Y57A10A.23 (Thioredoxin domain-containing protein) in Caenorhabditis elegans

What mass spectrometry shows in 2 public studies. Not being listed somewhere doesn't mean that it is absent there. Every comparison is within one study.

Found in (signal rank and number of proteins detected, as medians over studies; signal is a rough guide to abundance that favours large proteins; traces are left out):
- L4 larva: #280 of 6000 (1 study)
- whole body: #1100 of 5800 (2 studies, 400 to 1800)

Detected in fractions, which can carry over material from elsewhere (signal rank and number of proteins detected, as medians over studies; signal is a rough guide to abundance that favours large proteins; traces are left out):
- L4 larva, mitochondria: #150 of 5900 (1 study)